Title: Mus musculus Mospd3 (Motile sperm domain-containing protein 3) [Q8BGG6]

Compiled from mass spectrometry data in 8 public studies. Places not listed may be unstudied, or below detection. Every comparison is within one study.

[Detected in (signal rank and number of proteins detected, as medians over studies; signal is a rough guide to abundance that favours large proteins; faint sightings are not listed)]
bone marrow inflammatory monocytes [rank 3500 of 6700 (1 study)]
colon [rank 5300 of 8800 (1 study)]
Th2 cells [rank 4900 of 7100 (1 study)]

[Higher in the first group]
CD3/CD28 activation for 48 h vs non-stimulated, empty vector, in primary CD4+ T cells from mice transduced with an empty vector: 2.1x (n=4)
wild-type C. rodentium-attached cells (6 dpi) vs uninfected, in EpCAM+ colonic epithelial cells sorted from distal colon of C57BL/6 mice: 1.9x (n=3)
CRM12 C. rodentium-attached cells (6 dpi) vs uninfected, in EpCAM+ colonic epithelial cells sorted from distal colon of C57BL/6 mice: 1.7x (n=3)
hepatocyte-specific Atg7 knockout vs control, in cytoplasmic fraction of livers from 3-month-old C57BL/6 mice: 3.6x
hepatocyte Atg7 knockout with p62 S351A vs control, in cytoplasmic fraction of livers from 3-month-old C57BL/6 mice: 4.5x

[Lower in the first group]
Compound 27 Elovl1 inhibitor (7 days) vs vehicle, in membrane fraction of bone marrow cells from INR leukemic mice co-cultured with bone marrow endothelial cells: 2.6x (n=3)
cerulein-induced acute pancreatitis vs sham, in pancreas of mice: 1.8x (n=6)